== Gallus gallus Autophagy-related protein 101 (ATG101) [A0A1L1S0P7] ==

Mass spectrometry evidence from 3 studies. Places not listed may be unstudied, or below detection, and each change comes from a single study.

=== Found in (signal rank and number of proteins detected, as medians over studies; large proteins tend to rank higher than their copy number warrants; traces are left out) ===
- DT40 cells — no. 3700 of 6100 (1 study)
- chondrogenic micromass culture — no. 4000 of 5900 (1 study)

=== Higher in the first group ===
- day 15 vs day 1 of chondrogenic culture [chondrogenic micromass cultures from chicken embryonic limb bud chondroprogenitor cells]: 2.3× (n=3)
- day 6 vs day 1 of chondrogenic culture [chondrogenic micromass cultures from chicken embryonic limb bud chondroprogenitor cells]: 1.5× (n=3)

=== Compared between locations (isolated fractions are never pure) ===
- migrasomes (collagen) vs cell body [Gallus gallus embryo cells]: 1.4× lower (n=3)
- migrasomes (trypsin) vs cell body [Gallus gallus embryo cells]: 1.5× lower (n=2)